# TANGO2 – Transport and golgi organization 2 homolog, Sus scrofa

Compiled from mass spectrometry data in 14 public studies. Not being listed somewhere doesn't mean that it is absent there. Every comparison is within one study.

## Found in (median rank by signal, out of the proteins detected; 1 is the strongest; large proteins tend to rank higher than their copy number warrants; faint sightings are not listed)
peripheral blood mononuclear cells  no. 870 of 2800 (1 study)
longissimus dorsi muscle  no. 1700 of 5100 (1 study)
right ventricle  no. 1800 of 5000 (1 study)
left ventricle  no. 1800 of 5000 (1 study)
sperm  no. 1100 of 1800 (1 study)
pituitary gland  no. 2100 of 6400 (1 study)
pancreatic ductal organoids  no. 2500 of 8300 (1 study)
cerebral cortex  no. 1900 of 4600 (1 study)
pancreas  no. 2300 of 6500 (2 studies, 1800 to 2800)
right atrium  no. 2200 of 5200 (1 study)
IPEC-J2 cells (Sus scrofa with Salmonella enterica)  no. 1400 of 2100 (1 study)
kidney  no. 1800 of 3300 (1 study)
left atrium  no. 2300 of 5200 (1 study)
liver  no. 2400 of 5600 (1 study)
lung  no. 2400 of 4600 (1 study)
lung  no. 2900 of 6100 (1 study)
caudate nucleus  no. 2700 of 5100 (1 study)

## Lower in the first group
6 months vs 0 months old, large-body Lijiang pigs — longissimus dorsi muscle of large-body Lijiang pigs — 2.6× (n=3)
6 months vs 0 months old, small-body Lijiang pigs — longissimus dorsi muscle of small-body Lijiang pigs — 1.6× (n=3)